## LOC_Os12g06810 – Os12g0165000 protein, Oryza sativa

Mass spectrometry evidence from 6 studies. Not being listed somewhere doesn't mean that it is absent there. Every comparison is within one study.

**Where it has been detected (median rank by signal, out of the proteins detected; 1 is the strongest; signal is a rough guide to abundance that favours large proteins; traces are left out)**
leaf (Oryza sativa with Magnaporthe oryzae) — rank 630 of 2300 (1 study)
leaf — rank 1200 of 2900 (3 studies, 790 to 2400)
shoot (Oryza sativa with Rhizoctonia solani) — rank 1900 of 4300 (1 study)
shoot — rank 2000 of 4300 (1 study)
seedling — rank 2400 of 4200 (1 study)

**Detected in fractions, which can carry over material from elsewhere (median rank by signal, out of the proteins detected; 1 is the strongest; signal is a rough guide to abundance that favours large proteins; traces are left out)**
leaf sheath, plasma membrane — rank 550 of 1900 (1 study)